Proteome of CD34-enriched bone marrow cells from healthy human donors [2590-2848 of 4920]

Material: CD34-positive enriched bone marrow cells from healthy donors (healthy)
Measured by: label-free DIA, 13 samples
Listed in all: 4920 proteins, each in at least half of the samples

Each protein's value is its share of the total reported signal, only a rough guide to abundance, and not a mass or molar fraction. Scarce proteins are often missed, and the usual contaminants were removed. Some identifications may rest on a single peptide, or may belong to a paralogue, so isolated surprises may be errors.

| rank | gene name | protein name | amount (ppm) | found in |
| --- | --- | --- | --- | --- |
| 2590 | MRPS11 | Small ribosomal subunit protein uS11m | 36 | 12/13 |
| 2591 | MRPL53 | Large ribosomal subunit protein mL53 | 36 | 13/13 |
| 2592 | CHAMP1 | Chromosome alignment-maintaining phosphoprotein 1 | 36 | 13/13 |
| 2593 | NDUFV3 | NADH dehydrogenase [ubiquinone] flavoprotein 3, mitochondrial | 36 | 13/13 |
| 2594 | NAA15 | N-alpha-acetyltransferase 15, NatA auxiliary subunit | 36 | 13/13 |
| 2595 | STK4 | Serine/threonine-protein kinase 4 | 36 | 13/13 |
| 2596 | UMPS | Uridine 5'-monophosphate synthase | 36 | 13/13 |
| 2597 | RPP30 | Ribonuclease P protein subunit p30 | 36 | 13/13 |
| 2598 | NCKAP1L | Nck-associated protein 1-like | 36 | 13/13 |
| 2599 | WASHC2A | WASH complex subunit 2A | 36 | 13/13 |
| 2600 | CKAP5 | Cytoskeleton-associated protein 5 | 36 | 13/13 |
| 2601 | GLRX5 | Glutaredoxin-related protein 5, mitochondrial | 36 | 13/13 |
| 2602 | RBCK1 | RanBP-type and C3HC4-type zinc finger-containing protein 1 | 36 | 12/13 |
| 2603 | DDX47 | Probable ATP-dependent RNA helicase DDX47 | 36 | 13/13 |
| 2604 | DNAJC19 | Mitochondrial import inner membrane translocase subunit TIM14 | 36 | 11/13 |
| 2605 | PAAF1 | Proteasomal ATPase-associated factor 1 | 36 | 13/13 |
| 2606 | FKBP15 | FK506-binding protein 15 | 36 | 13/13 |
| 2607 | PIP4K2B | Phosphatidylinositol 5-phosphate 4-kinase type-2 beta | 36 | 13/13 |
| 2608 | KDM1A | Lysine-specific histone demethylase 1A | 36 | 13/13 |
| 2609 | VAMP5 | Vesicle-associated membrane protein 5 | 36 | 13/13 |
| 2610 | RFC3 | Replication factor C subunit 3 | 36 | 13/13 |
| 2611 | MRPL55 | Large ribosomal subunit protein mL55 | 36 | 11/13 |
| 2612 | ERGIC3 | Endoplasmic reticulum-Golgi intermediate compartment protein 3 | 36 | 9/13 |
| 2613 | RCN2 | Reticulocalbin-2 | 36 | 12/13 |
| 2614 | CDIPT | CDP-diacylglycerol--inositol 3-phosphatidyltransferase | 36 | 12/13 |
| 2615 | MAP1S | Microtubule-associated protein 1S | 36 | 13/13 |
| 2616 | SYNJ2BP-COX16 | Protein SYNJ2BP-COX16 | 36 | 13/13 |
| 2617 | GOLPH3L | Golgi phosphoprotein 3-like | 36 | 13/13 |
| 2618 | SUPV3L1 | ATP-dependent RNA helicase SUPV3L1, mitochondrial | 36 | 13/13 |
| 2619 | TNRC18 | Trinucleotide repeat-containing gene 18 protein | 36 | 13/13 |
| 2620 | RTF1 | RNA polymerase-associated protein RTF1 homolog | 36 | 13/13 |
| 2621 | ACBD3 | Golgi resident protein GCP60 | 36 | 13/13 |
| 2622 | DDX27 | Probable ATP-dependent RNA helicase DDX27 | 36 | 13/13 |
| 2623 | RUFY1 | RUN and FYVE domain-containing protein 1 | 36 | 13/13 |
| 2624 | HDDC2 | 5'-deoxynucleotidase HDDC2 | 36 | 13/13 |
| 2625 | COA4 | Cytochrome c oxidase assembly factor 4 homolog, mitochondrial | 36 | 12/13 |
| 2626 | FN3KRP | Ketosamine-3-kinase | 36 | 13/13 |
| 2627 | CLPP | ATP-dependent Clp protease proteolytic subunit, mitochondrial | 36 | 12/13 |
| 2628 | STX8 | Syntaxin-8 | 36 | 12/13 |
| 2629 | UQCC2 | Ubiquinol-cytochrome c reductase complex assembly factor 2 | 36 | 13/13 |
| 2630 | ADRM1 | Proteasomal ubiquitin receptor ADRM1 | 36 | 12/13 |
| 2631 | NAA25 | N-alpha-acetyltransferase 25, NatB auxiliary subunit | 36 | 13/13 |
| 2632 | CNOT3 | CCR4-NOT transcription complex subunit 3 | 36 | 13/13 |
| 2633 | NOL10 | Nucleolar protein 10 | 35 | 11/13 |
| 2634 | VPS36 | Vacuolar protein-sorting-associated protein 36 | 35 | 12/13 |
| 2635 | ALDH7A1 | Alpha-aminoadipic semialdehyde dehydrogenase | 35 | 13/13 |
| 2636 | SFXN3 | Sideroflexin-3 | 35 | 13/13 |
| 2637 | RANBP10 | Ran-binding protein 10 | 35 | 9/13 |
| 2638 | GTF2B | Transcription initiation factor IIB | 35 | 13/13 |
| 2639 | PTPN1 | Tyrosine-protein phosphatase non-receptor type 1 | 35 | 13/13 |
| 2640 | LIN7C | Protein lin-7 homolog C | 35 | 10/13 |
| 2641 | LRRC40 | Leucine-rich repeat-containing protein 40 | 35 | 13/13 |
| 2642 | ACSL3 | Fatty acid CoA ligase Acsl3 | 35 | 13/13 |
| 2643 | FCHO1 | F-BAR domain only protein 1 | 35 | 11/13 |
| 2644 | MIX23 | Protein MIX23 | 35 | 13/13 |
| 2645 | ERI3 | ERI1 exoribonuclease 3 | 35 | 13/13 |
| 2646 | SURF1 | Surfeit locus protein 1 | 35 | 13/13 |
| 2647 | SEPTIN1 | Septin-1 | 35 | 13/13 |
| 2648 | ROCK1 | Rho-associated protein kinase 1 | 35 | 13/13 |
| 2649 | SH3KBP1 | SH3 domain-containing kinase-binding protein 1 | 35 | 13/13 |
| 2650 | GALNT2 | Polypeptide N-acetylgalactosaminyltransferase 2 | 35 | 13/13 |
| 2651 | GPALPP1 | GPALPP motifs-containing protein 1 | 35 | 10/13 |
| 2652 | GABPA | GA-binding protein alpha chain | 35 | 13/13 |
| 2653 | STAG1 | Cohesin subunit SA-1 | 35 | 13/13 |
| 2654 | NIBAN1 | Protein Niban 1 | 35 | 13/13 |
| 2655 | TAOK3 | Serine/threonine-protein kinase TAO3 | 35 | 13/13 |
| 2656 | CLPX | ATP-dependent clpX-like chaperone, mitochondrial | 35 | 13/13 |
| 2657 | ARL2 | ADP-ribosylation factor-like protein 2 | 35 | 13/13 |
| 2658 | PTPN12 | Tyrosine-protein phosphatase non-receptor type 12 | 35 | 12/13 |
| 2659 | NLE1 | Notchless protein homolog 1 | 35 | 13/13 |
| 2660 | HACD3 | Very-long-chain (3R)-3-hydroxyacyl-CoA dehydratase 3 | 35 | 13/13 |
| 2661 | ALDH3A2 | Aldehyde dehydrogenase family 3 member A2 | 35 | 13/13 |
| 2662 | ABHD11 | sn-1-specific diacylglycerol lipase ABHD11 | 35 | 13/13 |
| 2663 | GCLM | Glutamate--cysteine ligase regulatory subunit | 35 | 13/13 |
| 2664 | PIGU | GPI-anchor transamidase component PIGU | 35 | 13/13 |
| 2665 | MRPL3 | Large ribosomal subunit protein uL3m | 35 | 13/13 |
| 2666 | ARL1 | ADP-ribosylation factor-like protein 1 | 35 | 13/13 |
| 2667 | RHOT2 | Mitochondrial Rho GTPase 2 | 35 | 13/13 |
| 2668 | COMMD4 | COMM domain-containing protein 4 | 35 | 13/13 |
| 2669 | COL2A1 | Collagen alpha-1(II) chain | 35 | 11/13 |
| 2670 | TAPT1 | Transmembrane anterior posterior transformation protein 1 homolog | 35 | 8/13 |
| 2671 | PMF1 | Polyamine-modulated factor 1 | 34 | 13/13 |
| 2672 | HIRIP3 | HIRA-interacting protein 3 | 34 | 13/13 |
| 2673 | PSPH | Phosphoserine phosphatase | 34 | 13/13 |
| 2674 | HDHD3 | Haloacid dehalogenase-like hydrolase domain-containing protein 3 | 34 | 13/13 |
| 2675 | MRPS31 | Small ribosomal subunit protein mS31 | 34 | 13/13 |
| 2676 | ITGA5 | Integrin alpha-5 | 34 | 12/13 |
| 2677 | CBFB | Core-binding factor subunit beta | 34 | 13/13 |
| 2678 | UBE2C | Ubiquitin-conjugating enzyme E2 C | 34 | 13/13 |
| 2679 | POGLUT1 | Protein O-glucosyltransferase 1 | 34 | 13/13 |
| 2680 | ZNF444 | Zinc finger protein 444 | 34 | 8/13 |
| 2681 | REPS1 | RalBP1-associated Eps domain-containing protein 1 | 34 | 13/13 |
| 2682 | STAMBP | STAM-binding protein | 34 | 12/13 |
| 2683 | ENDOD1 | Endonuclease domain-containing 1 protein | 34 | 13/13 |
| 2684 | THOC2 | THO complex subunit 2 | 34 | 13/13 |
| 2685 | CHMP2B | Charged multivesicular body protein 2b | 34 | 12/13 |
| 2686 | CRLF3 | Cytokine receptor-like factor 3 | 34 | 13/13 |
| 2687 | RALA | Ras-related protein Ral-A | 34 | 13/13 |
| 2688 | BRD9 | Bromodomain-containing protein 9 | 34 | 12/13 |
| 2689 | RIOX1 | Ribosomal oxygenase 1 | 34 | 13/13 |
| 2690 | SLTM | SAFB-like transcription modulator | 34 | 13/13 |
| 2691 | MRPS18B | Small ribosomal subunit protein mS40 | 34 | 12/13 |
| 2692 | CTCF | Transcriptional repressor CTCF | 34 | 12/13 |
| 2693 | SELENBP1 | Methanethiol oxidase | 34 | 13/13 |
| 2694 | MRPL39 | Large ribosomal subunit protein mL39 | 34 | 13/13 |
| 2695 | NQO2 | Ribosyldihydronicotinamide dehydrogenase [quinone] | 34 | 11/13 |
| 2696 | SPARC | SPARC | 34 | 13/13 |
| 2697 | MRPL45 | Large ribosomal subunit protein mL45 | 34 | 12/13 |
| 2698 | MRPS26 | Small ribosomal subunit protein mS26 | 34 | 11/13 |
| 2699 | WDR70 | WD repeat-containing protein 70 | 34 | 12/13 |
| 2700 | ATXN10 | Ataxin-10 | 34 | 13/13 |
| 2701 | GOLPH3 | Golgi phosphoprotein 3 | 34 | 13/13 |
| 2702 | PIK3AP1 | Phosphoinositide 3-kinase adapter protein 1 | 34 | 13/13 |
| 2703 | SYMPK | Symplekin | 33 | 13/13 |
| 2704 | SPRYD4 | SPRY domain-containing protein 4 | 33 | 13/13 |
| 2705 | MPDU1 | Mannose-P-dolichol utilization defect 1 protein | 33 | 13/13 |
| 2706 | PNPT1 | Polyribonucleotide nucleotidyltransferase 1, mitochondrial | 33 | 13/13 |
| 2707 | CCDC22 | Coiled-coil domain-containing protein 22 | 33 | 12/13 |
| 2708 | TRIP6 | Thyroid receptor-interacting protein 6 | 33 | 11/13 |
| 2709 | BROX | BRO1 domain-containing protein BROX | 33 | 13/13 |
| 2710 | AP3B1 | AP-3 complex subunit beta-1 | 33 | 13/13 |
| 2711 | UBE2B | Ubiquitin-conjugating enzyme E2 B | 33 | 11/13 |
| 2712 | TTC4 | Tetratricopeptide repeat protein 4 | 33 | 10/13 |
| 2713 | NPTN | Neuroplastin | 33 | 13/13 |
| 2714 | CDC40 | Pre-mRNA-processing factor 17 | 33 | 13/13 |
| 2715 | RAB4B | Ras-related protein Rab-4B | 33 | 12/13 |
| 2716 | SRPRA | Signal recognition particle receptor subunit alpha | 33 | 13/13 |
| 2717 | OARD1 | ADP-ribose glycohydrolase OARD1 | 33 | 12/13 |
| 2718 | PIGK | GPI-anchor transamidase | 33 | 12/13 |
| 2719 | CHLSN | Protein cholesin | 33 | 12/13 |
| 2720 | DCAF7 | DDB1- and CUL4-associated factor 7 | 33 | 12/13 |
| 2721 | WDFY1 | WD repeat and FYVE domain-containing protein 1 | 33 | 13/13 |
| 2722 | TDP1 | Tyrosyl-DNA phosphodiesterase 1 | 33 | 13/13 |
| 2723 | PRRC2C | Protein PRRC2C | 33 | 13/13 |
| 2724 | DGLUCY | D-glutamate cyclase, mitochondrial | 33 | 13/13 |
| 2725 | COMMD7 | COMM domain-containing protein 7 | 33 | 13/13 |
| 2726 | INTS3 | Integrator complex subunit 3 | 33 | 13/13 |
| 2727 | MAK16 | Protein MAK16 homolog | 33 | 12/13 |
| 2728 | ALDH1B1 | Aldehyde dehydrogenase X, mitochondrial | 33 | 11/13 |
| 2729 | XRCC4 | DNA repair protein XRCC4 | 33 | 12/13 |
| 2730 | SRP54 | Signal recognition particle subunit SRP54 | 33 | 13/13 |
| 2731 | PAPSS2 | Bifunctional 3'-phosphoadenosine 5'-phosphosulfate synthase 2 | 33 | 11/13 |
| 2732 | CRTAP | Cartilage-associated protein | 33 | 13/13 |
| 2733 | MRPL38 | Large ribosomal subunit protein mL38 | 33 | 13/13 |
| 2734 | ARID1A | AT-rich interactive domain-containing protein 1A | 33 | 13/13 |
| 2735 | EBP | 3-beta-hydroxysteroid-Delta(8),Delta(7)-isomerase | 33 | 12/13 |
| 2736 | BCKDHA | 2-oxoisovalerate dehydrogenase subunit alpha, mitochondrial | 33 | 12/13 |
| 2737 | IDE | Insulin-degrading enzyme | 33 | 13/13 |
| 2738 | CD33 | Myeloid cell surface antigen CD33 | 33 | 10/13 |
| 2739 | TBCE | Tubulin-specific chaperone E | 33 | 13/13 |
| 2740 | CSTF3 | Cleavage stimulation factor subunit 3 | 33 | 13/13 |
| 2741 | NFIA | Nuclear factor 1 A-type | 33 | 12/13 |
| 2742 | TOR1A | Torsin-1A | 33 | 13/13 |
| 2743 | MRPL10 | Large ribosomal subunit protein uL10m | 33 | 12/13 |
| 2744 | TTC9C | Tetratricopeptide repeat protein 9C | 33 | 13/13 |
| 2745 | INTS11 | Integrator complex subunit 11 | 33 | 10/13 |
| 2746 | MKRN2 | E3 ubiquitin-protein ligase makorin-2 | 33 | 12/13 |
| 2747 | SUPT6H | Transcription elongation factor SPT6 | 33 | 13/13 |
| 2748 | POLR1D | DNA-directed RNA polymerases I and III subunit RPAC2 | 33 | 13/13 |
| 2749 | HIKESHI | Protein Hikeshi | 33 | 13/13 |
| 2750 | NUP155 | Nuclear pore complex protein Nup155 | 33 | 13/13 |
| 2751 | NUCB1 | Nucleobindin-1 | 33 | 13/13 |
| 2752 | PRPF38B | Pre-mRNA-splicing factor 38B | 32 | 13/13 |
| 2753 | PRP4K | Serine/threonine-protein kinase PRP4 homolog | 32 | 13/13 |
| 2754 | SERPINA1 | Alpha-1-antitrypsin | 32 | 13/13 |
| 2755 | FDXR | NADPH:adrenodoxin oxidoreductase, mitochondrial | 32 | 11/13 |
| 2756 | NUBP2 | Cytosolic Fe-S cluster assembly factor NUBP2 | 32 | 13/13 |
| 2757 | MGAT2 | Alpha-1,6-mannosyl-glycoprotein 2-beta-N-acetylglucosaminyltransferase | 32 | 13/13 |
| 2758 | PRKAA1 | 5'-AMP-activated protein kinase catalytic subunit alpha-1 | 32 | 13/13 |
| 2759 | RANBP2 | E3 SUMO-protein ligase RanBP2 | 32 | 13/13 |
| 2760 | SLC2A1 | Solute carrier family 2, facilitated glucose transporter member 1 | 32 | 13/13 |
| 2761 | SDE2 | Splicing regulator SDE2 | 32 | 13/13 |
| 2762 | ERLIN1 | Erlin-1 | 32 | 13/13 |
| 2763 | EIF4G2 | Eukaryotic translation initiation factor 4 gamma 2 | 32 | 13/13 |
| 2764 | MRPS35 | Small ribosomal subunit protein mS35 | 32 | 13/13 |
| 2765 | TK1 | Thymidine kinase, cytosolic | 32 | 13/13 |
| 2766 | OAS2 | 2'-5'-oligoadenylate synthase 2 | 32 | 12/13 |
| 2767 | MRPL18 | Large ribosomal subunit protein uL18m | 32 | 12/13 |
| 2768 | MRPL40 | Large ribosomal subunit protein mL40 | 32 | 13/13 |
| 2769 | CHP1 | Calcineurin B homologous protein 1 | 32 | 13/13 |
| 2770 | NSDHL | Sterol-4-alpha-carboxylate 3-dehydrogenase, decarboxylating | 32 | 12/13 |
| 2771 | PDE6D | Retinal rod rhodopsin-sensitive cGMP 3',5'-cyclic phosphodiesterase subunit delta | 32 | 9/13 |
| 2772 | RRAGC | Ras-related GTP-binding protein C | 32 | 13/13 |
| 2773 | RAP2B | Ras-related protein Rap-2b | 32 | 13/13 |
| 2774 | ZAP70 | Tyrosine-protein kinase ZAP-70 | 32 | 11/13 |
| 2775 | STAT5B | Signal transducer and activator of transcription 5B | 32 | 10/13 |
| 2776 | CARS1 | Cysteine--tRNA ligase, cytoplasmic | 32 | 13/13 |
| 2777 | ARL6IP4 | ADP-ribosylation factor-like protein 6-interacting protein 4 | 32 | 13/13 |
| 2778 | NEDD4 | E3 ubiquitin-protein ligase NEDD4 | 32 | 12/13 |
| 2779 | PAF1 | RNA polymerase II-associated factor 1 homolog | 32 | 13/13 |
| 2780 | LNPK | Endoplasmic reticulum junction formation protein lunapark | 32 | 13/13 |
| 2781 | EIF2B4 | Translation initiation factor eIF2B subunit delta | 32 | 13/13 |
| 2782 | HGSNAT | Heparan-alpha-glucosaminide N-acetyltransferase | 32 | 8/13 |
| 2783 | SMDT1 | Essential MCU regulator, mitochondrial | 32 | 13/13 |
| 2784 | VPS28 | Vacuolar protein sorting-associated protein 28 homolog | 32 | 13/13 |
| 2785 | MT-ND1 | NADH-ubiquinone oxidoreductase chain 1 | 32 | 12/13 |
| 2786 | USP24 | Ubiquitin carboxyl-terminal hydrolase 24 | 32 | 13/13 |
| 2787 | ATAD3B | ATPase family AAA domain-containing protein 3B | 32 | 12/13 |
| 2788 | SPNS1 | Protein spinster homolog 1 | 32 | 12/13 |
| 2789 | DPYD | Dihydropyrimidine dehydrogenase [NADP(+)] | 32 | 13/13 |
| 2790 | MIEN1 | Migration and invasion enhancer 1 | 32 | 9/13 |
| 2791 | SEC16A | Protein transport protein Sec16A | 32 | 13/13 |
| 2792 | PTPN23 | Tyrosine-protein phosphatase non-receptor type 23 | 32 | 12/13 |
| 2793 | VPS18 | Vacuolar protein sorting-associated protein 18 homolog | 32 | 13/13 |
| 2794 | NBN | Nibrin | 32 | 11/13 |
| 2795 | GBF1 | Golgi-specific brefeldin A-resistance guanine nucleotide exchange factor 1 | 32 | 13/13 |
| 2796 | RAB3GAP2 | Rab3 GTPase-activating protein non-catalytic subunit | 32 | 13/13 |
| 2797 | NRBP1 | Nuclear receptor-binding protein | 32 | 13/13 |
| 2798 | UNG | Uracil-DNA glycosylase | 32 | 8/13 |
| 2799 | LSM14B | Protein LSM14 homolog B | 32 | 11/13 |
| 2800 | SCAF4 | SR-related and CTD-associated factor 4 | 32 | 13/13 |
| 2801 | EXOSC2 | Exosome complex component RRP4 | 32 | 13/13 |
| 2802 | GPN1 | GPN-loop GTPase 1 | 32 | 13/13 |
| 2803 | NELFA | Negative elongation factor A | 32 | 13/13 |
| 2804 | ARMC10 | Armadillo repeat-containing protein 10 | 32 | 13/13 |
| 2805 | CD82 | CD82 antigen | 32 | 13/13 |
| 2806 | PDLIM7 | PDZ and LIM domain protein 7 | 32 | 10/13 |
| 2807 | MAPKAPK3 | MAP kinase-activated protein kinase 3 | 32 | 13/13 |
| 2808 | GIMAP1 | GTPase IMAP family member 1 | 32 | 13/13 |
| 2809 | GTPBP1 | GTP-binding protein 1 | 32 | 13/13 |
| 2810 | LEO1 | RNA polymerase-associated protein LEO1 | 32 | 13/13 |
| 2811 | CSNK2A2 | Casein kinase II subunit alpha' | 32 | 13/13 |
| 2812 | MYO1G | Unconventional myosin-Ig | 32 | 13/13 |
| 2813 | TMEM245 | Transmembrane protein 245 | 32 | 13/13 |
| 2814 | LSM1 | U6 snRNA-associated Sm-like protein LSm1 | 32 | 13/13 |
| 2815 | MRPS6 | Small ribosomal subunit protein bS6m | 32 | 13/13 |
| 2816 | USP39 | Ubiquitin carboxyl-terminal hydrolase 39 | 32 | 13/13 |
| 2817 | STUB1 | E3 ubiquitin-protein ligase CHIP | 31 | 12/13 |
| 2818 | RAB3GAP1 | Rab3 GTPase-activating protein catalytic subunit | 31 | 13/13 |
| 2819 | PPP1R12A | Protein phosphatase 1 regulatory subunit 12A | 31 | 13/13 |
| 2820 | ISG15 | Ubiquitin-like protein ISG15 | 31 | 13/13 |
| 2821 | RWDD1 | RWD domain-containing protein 1 | 31 | 11/13 |
| 2822 | RAB9A | Ras-related protein Rab-9A | 31 | 13/13 |
| 2823 | ECPAS | Proteasome adapter and scaffold protein ECM29 | 31 | 13/13 |
| 2824 | PBRM1 | Protein polybromo-1 | 31 | 13/13 |
| 2825 | ERG | Transcriptional regulator ERG | 31 | 12/13 |
| 2826 | PDE12 | 2',5'-phosphodiesterase 12 | 31 | 12/13 |
| 2827 | SLC16A1 | Monocarboxylate transporter 1 | 31 | 12/13 |
| 2828 | HLA-DPA1 | HLA class II histocompatibility antigen, DP alpha 1 chain | 31 | 13/13 |
| 2829 | THEM6 | Protein THEM6 | 31 | 10/13 |
| 2830 | EEFSEC | Selenocysteine-specific elongation factor | 31 | 13/13 |
| 2831 | ARID1B | AT-rich interactive domain-containing protein 1B | 31 | 13/13 |
| 2832 | AGFG1 | Arf-GAP domain and FG repeat-containing protein 1 | 31 | 13/13 |
| 2833 | NUDT4 | Diphosphoinositol polyphosphate phosphohydrolase 2 | 31 | 9/13 |
| 2834 | ZPR1 | Zinc finger protein ZPR1 | 31 | 13/13 |
| 2835 | ATG4B | Cysteine protease ATG4B | 31 | 12/13 |
| 2836 | CHMP3 | Charged multivesicular body protein 3 | 31 | 12/13 |
| 2837 | RUNX2 | Runt-related transcription factor 2 | 31 | 12/13 |
| 2838 | C9orf78 | Splicing factor C9orf78 | 31 | 12/13 |
| 2839 | GALNT7 | N-acetylgalactosaminyltransferase 7 | 31 | 13/13 |
| 2840 | PRPSAP1 | Phosphoribosyl pyrophosphate synthase-associated protein 1 | 31 | 13/13 |
| 2841 | RMDN1 | Regulator of microtubule dynamics protein 1 | 31 | 13/13 |
| 2842 | FTSJ3 | pre-rRNA 2'-O-ribose RNA methyltransferase FTSJ3 | 31 | 13/13 |
| 2843 | PPP1R14A | Protein phosphatase 1 regulatory subunit 14A | 31 | 10/13 |
| 2844 | DLGAP4 | Disks large-associated protein 4 | 31 | 11/13 |
| 2845 | UBR4 | E3 ubiquitin-protein ligase UBR4 | 31 | 13/13 |
| 2846 | MRPS9 | Small ribosomal subunit protein uS9m | 31 | 13/13 |
| 2847 | ZC3H15 | Zinc finger CCCH domain-containing protein 15 | 31 | 13/13 |
| 2848 | NT5DC1 | 5'-nucleotidase domain-containing protein 1 | 31 | 13/13 |